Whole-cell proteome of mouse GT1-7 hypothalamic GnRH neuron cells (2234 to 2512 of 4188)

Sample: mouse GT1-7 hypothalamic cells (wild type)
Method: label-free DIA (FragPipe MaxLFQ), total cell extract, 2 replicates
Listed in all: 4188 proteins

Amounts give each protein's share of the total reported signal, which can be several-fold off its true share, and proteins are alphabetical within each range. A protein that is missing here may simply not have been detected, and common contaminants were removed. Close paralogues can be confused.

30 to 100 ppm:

| gene | protein name |
| --- | --- |
| Abhd11 | sn-1-specific diacylglycerol lipase ABHD11 |
| Abracl | Costars family protein ABRACL |
| Acbd5 | Acyl-CoA-binding domain-containing protein 5 |
| Add3 | Gamma-adducin |
| Agpat1 | 1-acyl-sn-glycerol-3-phosphate acyltransferase alpha |
| Agpat5 | 1-acyl-sn-glycerol-3-phosphate acyltransferase epsilon |
| Ahcyl2 | Putative adenosylhomocysteinase 3 |
| Ahsa1 | Activator of 90 kDa heat shock protein ATPase homolog 1 |
| Aldh5a1 | Succinate-semialdehyde dehydrogenase, mitochondrial |
| Alg1 | Chitobiosyldiphosphodolichol beta-mannosyltransferase |
| Alg2 | Alpha-1,3/1,6-mannosyltransferase ALG2 |
| Ap1g1 | AP-1 complex subunit gamma-1 |
| Arf6 | ADP-ribosylation factor 6 |
| Arl3 | ADP-ribosylation factor-like protein 3 |
| Arl6ip6 | ADP-ribosylation factor-like protein 6-interacting protein 6 |
| Asns | Asparagine synthetase [glutamine-hydrolyzing] |
| Atp11c | Phospholipid-transporting ATPase 11C |
| Aurkb | Aurora kinase B |
| Bace2 | Beta-secretase 2 |
| Bccip | BRCA2 and CDKN1A-interacting protein |
| Bckdha | 2-oxoisovalerate dehydrogenase subunit alpha, mitochondrial |
| Bckdk | Branched-chain alpha-ketoacid dehydrogenase kinase |
| Bin1 | Myc box-dependent-interacting protein 1 |
| Bmp1 | Bone morphogenetic protein 1 |
| Bmp2k | BMP-2-inducible protein kinase |
| Bphl | Serine hydrolase BPHL |
| Brd3 | Bromodomain-containing protein 3 |
| Btd | Biotinidase |
| Cadm4 | Cell adhesion molecule 4 |
| Cbx8 | Chromobox protein homolog 8 |
| Ccdc167 | Coiled-coil domain-containing protein 167 |
| Ccdc22 | Coiled-coil domain-containing protein 22 |
| Ccdc90b | Coiled-coil domain-containing protein 90B, mitochondrial |
| Cd151 | CD151 antigen |
| Cd47 | Leukocyte surface antigen CD47 |
| Cdk5 | Cyclin-dependent kinase 5 |
| Cdk5rap3 | CDK5 regulatory subunit-associated protein 3 |
| Cdkn1b | Cyclin-dependent kinase inhibitor 1B |
| Cers5 | Ceramide synthase 5 |
| Champ1 | Chromosome alignment-maintaining phosphoprotein 1 |
| Chmp4b | Charged multivesicular body protein 4b |
| Chmp5 | Charged multivesicular body protein 5 |
| Clcn3 | H(+)/Cl(-) exchange transporter 3 |
| Clint1 | Clathrin interactor 1 |
| Cmtr1 | Cap-specific mRNA (nucleoside-2'-O-)-methyltransferase 1 |
| Col6a1 | Collagen alpha-1(VI) chain |
| Cpox | Oxygen-dependent coproporphyrinogen-III oxidase, mitochondrial |
| Crnkl1 | Crooked neck-like protein 1 |
| Ctbp2 | C-terminal-binding protein 2 |
| Ctdspl2 | CTD small phosphatase-like protein 2 |
| Ctnnal1 | Alpha-catulin |
| Cwc22 | Pre-mRNA-splicing factor CWC22 homolog |
| Dbn1 | Drebrin |
| Dbnl | Drebrin-like protein |
| Dctn3 | Dynactin subunit 3 |
| Ddrgk1 | DDRGK domain-containing protein 1 |
| Ddx27 | Probable ATP-dependent RNA helicase DDX27 |
| Ddx56 | Probable ATP-dependent RNA helicase DDX56 |
| Derl1 | Derlin-1 |
| Dguok | Deoxyguanosine kinase, mitochondrial |
| Dhcr7 | 7-dehydrocholesterol reductase |
| Dhrs13 | Dehydrogenase/reductase SDR family member 13 |
| Dhrs7b | Dehydrogenase/reductase SDR family member 7B |
| Dhx29 | ATP-dependent RNA helicase DHX29 |
| Dhx30 | ATP-dependent RNA helicase DHX30 |
| Diablo | Diablo IAP-binding mitochondrial protein |
| Dnajb12 | DnaJ homolog subfamily B member 12 |
| Dnajc7 | DnaJ homolog subfamily C member 7 |
| Dnm1l | Dynamin-1-like protein |
| Ecpas | Proteasome adapter and scaffold protein ECM29 |
| Ecsit | Evolutionarily conserved signaling intermediate in Toll pathway, mitochondrial |
| Edem3 | ER degradation-enhancing alpha-mannosidase-like protein 3 |
| Efnb1 | Ephrin-B1 |
| Eif2b5 | Translation initiation factor eIF2B subunit epsilon |
| Eny2 | Transcription and mRNA export factor ENY2 |
| Eogt | EGF domain-specific O-linked N-acetylglucosamine transferase |
| Ess2 | Splicing factor ESS-2 homolog |
| Exosc1 | Exosome complex component CSL4 |
| Exosc7 | Exosome complex exonuclease RRP42 |
| Exosc9 | Exosome complex component RRP45 |
| Ezr | Ezrin |
| Fbxo2 | F-box only protein 2 |
| Fkbp5 | Peptidyl-prolyl cis-trans isomerase FKBP5 |
| Gatad2a | Transcriptional repressor p66 alpha |
| Gclc | Glutamate--cysteine ligase catalytic subunit |
| Gclm | Glutamate--cysteine ligase regulatory subunit |
| Gdpd1 | Lysophospholipase D GDPD1 |
| Get4 | Golgi to ER traffic protein 4 homolog |
| Ghdc | GH3 domain-containing protein |
| Glt8d2 | Glycosyltransferase 8 domain-containing protein 2 |
| Gng10 | Guanine nucleotide-binding protein G(I)/G(S)/G(O) subunit gamma-10 |
| Golga3 | Golgin subfamily A member 3 |
| Golim4 | Golgi integral membrane protein 4 |
| Grhpr | Glyoxylate reductase/hydroxypyruvate reductase |
| Gtf2b | Transcription initiation factor IIB |
| Gys1 | Glycogen [starch] synthase, muscle |
| Hars1 | Histidine--tRNA ligase, cytoplasmic |
| Hax1 | HCLS1-associated protein X-1 |
| Hddc2 | 5'-deoxynucleotidase HDDC2 |
| Hells | Lymphocyte-specific helicase |
| Hgs | Hepatocyte growth factor-regulated tyrosine kinase substrate |
| Hscb | Iron-sulfur cluster co-chaperone protein HscB |
| Hsdl1 | Inactive hydroxysteroid dehydrogenase-like protein 1 |
| Hspa14 | Heat shock 70 kDa protein 14 |
| Igf2bp1 | Insulin-like growth factor 2 mRNA-binding protein 1 |
| Ildr2 | Immunoglobulin-like domain-containing receptor 2 |
| Ilvbl | 2-hydroxyacyl-CoA lyase 2 |
| Imp3 | U3 small nucleolar ribonucleoprotein protein IMP3 |
| Ipo9 | Importin-9 |
| Irf2bpl | Probable E3 ubiquitin-protein ligase IRF2BPL |
| Iscu | Iron-sulfur cluster assembly enzyme ISCU |
| Isoc2a | Isochorismatase domain-containing protein 2A |
| Itm2c | Integral membrane protein 2C |
| Jpt2 | Jupiter microtubule associated homolog 2 |
| Kctd5 | BTB/POZ domain-containing protein KCTD5 |
| Kif20a | Kinesin-like protein KIF20A |
| Laptm4a | Lysosomal-associated transmembrane protein 4A |
| Larp1 | La-related protein 1 |
| Llgl1 | Lethal(2) giant larvae protein homolog 1 |
| Lonp2 | Lon protease homolog 2, peroxisomal |
| Lrrc47 | Leucine-rich repeat-containing protein 47 |
| Lsm12 | Protein LSM12 |
| Lsm7 | U6 snRNA-associated Sm-like protein LSm7 |
| Lyrm4 | LYR motif-containing protein 4 |
| Man2b2 | Epididymis-specific alpha-mannosidase |
| Marcksl1 | MARCKS-related protein |
| Mcrip1 | Mapk-regulated corepressor-interacting protein 1 |
| Mepce | 7SK snRNA methylphosphate capping enzyme |
| Mfn1 | Mitofusin-1 |
| Mia2 | Melanoma inhibitory activity protein 2 |
| Mia3 | Transport and Golgi organization protein 1 homolog |
| Micos10 | MICOS complex subunit Mic10 |
| Mob4 | MOB-like protein phocein |
| Morf4l2 | Mortality factor 4-like protein 2 |
| Mpc1 | Mitochondrial pyruvate carrier 1 |
| Mphosph8 | M-phase phosphoprotein 8 |
| Mrpl16 | Large ribosomal subunit protein uL16m |
| Mrpl2 | Large ribosomal subunit protein uL2m |
| Mrpl38 | Large ribosomal subunit protein mL38 |
| Mrpl43 | Large ribosomal subunit protein mL43 |
| Mrpl44 | Large ribosomal subunit protein mL44 |
| Mrpl57 | Large ribosomal subunit protein mL63 |
| Mrrf | Ribosome-recycling factor, mitochondrial |
| Mtfr1l | Mitochondrial fission regulator 1-like |
| Myo1d | Unconventional myosin-Id |
| Napg | Gamma-soluble NSF attachment protein |
| Ndufb11 | NADH dehydrogenase [ubiquinone] 1 beta subcomplex subunit 11, mitochondrial |
| Nif3l1 | NIF3-like protein 1 |
| Nip7 | 60S ribosome subunit biogenesis protein NIP7 homolog |
| Nisch | Nischarin |
| Noc2l | Nucleolar complex protein 2 homolog |
| Nol3 | Nucleolar protein 3 |
| Npm3 | Nucleoplasmin-3 |
| Nrbp1 | Nuclear receptor-binding protein |
| Nt5dc3 | 5'-nucleotidase domain-containing protein 3 |
| Nudt9 | ADP-ribose pyrophosphatase, mitochondrial |
| Nup54 | Nuclear pore complex protein Nup54 |
| Nup88 | Nuclear pore complex protein Nup88 |
| Os9 | Protein OS-9 |
| Paf1 | RNA polymerase II-associated factor 1 homolog |
| Pbdc1 | Protein PBDC1 |
| Pbx1 | Pre-B-cell leukemia transcription factor 1 |
| Pcid2 | PCI domain-containing protein 2 |
| Pcyt1a | Choline-phosphate cytidylyltransferase A |
| Pdzd8 | PDZ domain-containing protein 8 |
| Pea15 | Astrocytic phosphoprotein PEA-15 |
| Pfkp | ATP-dependent 6-phosphofructokinase, platelet type |
| Pip4k2c | Phosphatidylinositol 5-phosphate 4-kinase type-2 gamma |
| Pitpna | Phosphatidylinositol transfer protein alpha isoform |
| Pitpnb | Phosphatidylinositol transfer protein beta isoform |
| Plekhg3 | Pleckstrin homology domain-containing family G member 3 |
| Poglut2 | Protein O-glucosyltransferase 2 |
| Pold1 | DNA polymerase delta catalytic subunit |
| Pole | DNA polymerase epsilon catalytic subunit A |
| Pole4 | DNA polymerase epsilon subunit 4 |
| Polr2h | DNA-directed RNA polymerases I, II, and III subunit RPABC3 |
| Ppan | Suppressor of SWI4 1 homolog |
| Ppm1f | Protein phosphatase 1F |
| Ppme1 | Protein phosphatase methylesterase 1 |
| Ppp2r5c | Serine/threonine-protein phosphatase 2A 56 kDa regulatory subunit gamma isoform |
| Ppp6c | Serine/threonine-protein phosphatase 6 catalytic subunit |
| Prim2 | DNA primase large subunit |
| Prkaa1 | 5'-AMP-activated protein kinase catalytic subunit alpha-1 |
| Prkca | Protein kinase C alpha type |
| Prmt5 | Protein arginine N-methyltransferase 5 |
| Prpf38b | Pre-mRNA-splicing factor 38B |
| Psmg1 | Proteasome assembly chaperone 1 |
| Ptgr3 | Prostaglandin reductase-3 |
| Ptprs | Receptor-type tyrosine-protein phosphatase S |
| Pum2 | Pumilio homolog 2 |
| Pum3 | Pumilio homolog 3 |
| Pycr3 | Pyrroline-5-carboxylate reductase 3 |
| Pym1 | Partner of Y14 and mago |
| Qdpr | Dihydropteridine reductase |
| Rab12 | Ras-related protein Rab-12 |
| Rab3gap2 | Rab3 GTPase-activating protein non-catalytic subunit |
| Rab4b | Ras-related protein Rab-4B |
| Rab8b | Ras-related protein Rab-8B |
| Rad50 | DNA repair protein RAD50 |
| Rai14 | Ankycorbin |
| Rap1gds1 | Rap1 GTPase-GDP dissociation stimulator 1 |
| Rbm28 | RNA-binding protein 28 |
| Rida | 2-iminobutanoate/2-iminopropanoate deaminase |
| Rnmt | mRNA cap guanine-N(7) methyltransferase |
| Rp2 | Protein XRP2 |
| Rpl7l1 | Large ribosomal subunit protein uL30-like 1 |
| Rrp1b | Ribosomal RNA processing protein 1 homolog B |
| Rrs1 | Ribosome biogenesis regulatory protein homolog |
| Rsu1 | Ras suppressor protein 1 |
| Runx1 | Runt-related transcription factor 1 |
| Sap30 | Histone deacetylase complex subunit SAP30 |
| Sco2 | Protein SCO2 homolog, mitochondrial |
| Scrib | Protein scribble homolog |
| Sdc4 | Syndecan-4 |
| Sephs1 | Selenide, water dikinase 1 |
| Shroom2 | Protein Shroom2 |
| Smarcb1 | SWI/SNF-related matrix-associated actin-dependent regulator of chromatin subfamily B member 1 |
| Smarcc1 | SWI/SNF complex subunit SMARCC1 |
| Smarce1 | SWI/SNF-related matrix-associated actin-dependent regulator of chromatin subfamily E member 1 |
| Smpdl3b | Acid sphingomyelinase-like phosphodiesterase 3b |
| Snap23 | Synaptosomal-associated protein 23 |
| Snap29 | Synaptosomal-associated protein 29 |
| Snx7 | Sorting nexin-7 |
| Snx9 | Sorting nexin-9 |
| Sorbs2 | Sorbin and SH3 domain-containing protein 2 |
| Sort1 | Sortilin |
| Sp3 | Transcription factor Sp3 |
| Spcs3 | Signal peptidase complex subunit 3 |
| Specc1l | Cytospin-A |
| Spg7 | Mitochondrial inner membrane m-AAA protease component paraplegin |
| Spr | Sepiapterin reductase |
| Sri | Sorcin |
| Stim1 | Stromal interaction molecule 1 |
| Sumf2 | Inactive C-alpha-formylglycine-generating enzyme 2 |
| Suox | Sulfite oxidase, mitochondrial |
| Syne1 | Nesprin-1 |
| Syne2 | Nesprin-2 |
| Tbc1d15 | TBC1 domain family member 15 |
| Tfip11 | Tuftelin-interacting protein 11 |
| Thoc3 | THO complex subunit 3 |
| Thoc5 | THO complex subunit 5 homolog |
| Tmed1 | Transmembrane emp24 domain-containing protein 1 |
| Tmem11 | Transmembrane protein 11, mitochondrial |
| Tmem263 | Transmembrane protein 263 |
| Tmem9 | Proton-transporting V-type ATPase complex assembly regulator TMEM9 |
| Tmx2 | Thioredoxin-related transmembrane protein 2 |
| Tnks1bp1 | 182 kDa tankyrase-1-binding protein |
| Tnpo2 | Transportin-2 |
| Tor2a | Torsin-2A |
| Tpst2 | Protein-tyrosine sulfotransferase 2 |
| Trim59 | Tripartite motif-containing protein 59 |
| Trmt10c | tRNA methyltransferase 10 homolog C |
| Ttll12 | Tubulin--tyrosine ligase-like protein 12 |
| Txndc17 | Thioredoxin domain-containing protein 17 |
| Ube2g2 | Ubiquitin-conjugating enzyme E2 G2 |
| Ube2o | (E3-independent) E2 ubiquitin-conjugating enzyme UBE2O |
| Ubl5 | Ubiquitin-like protein 5 |
| Umps | Uridine 5'-monophosphate synthase |
| Uqcc2 | Ubiquinol-cytochrome c reductase complex assembly factor 2 |
| Utp15 | U3 small nucleolar RNA-associated protein 15 homolog |
| Utp4 | U3 small nucleolar RNA-associated protein 4 homolog |
| Vars2 | Valine--tRNA ligase, mitochondrial |
| Vps45 | Vacuolar protein sorting-associated protein 45 |
| Vps4b | Vacuolar protein sorting-associated protein 4B |
| Vwa8 | von Willebrand factor A domain-containing protein 8 |
| Wdhd1 | WD repeat and HMG-box DNA-binding protein 1 |
| Wdr18 | WD repeat-containing protein 18 |
| Wdr77 | Methylosome protein WDR77 |
| Wfs1 | Wolframin |
| Wnt5a | Protein Wnt-5a |
| Xab2 | Pre-mRNA-splicing factor SYF1 |
| Xpnpep1 | Xaa-Pro aminopeptidase 1 |
| Yars2 | Tyrosine--tRNA ligase, mitochondrial |
| Ybx3 | Y-box-binding protein 3 |
| Yipf4 | Protein YIPF4 |
| Ythdc1 | YTH domain-containing protein 1 |
| Zc3hav1 | Zinc finger CCCH-type antiviral protein 1 |
| Zdhhc13 | Palmitoyltransferase ZDHHC13 |
| Znf148 | Zinc finger protein 148 |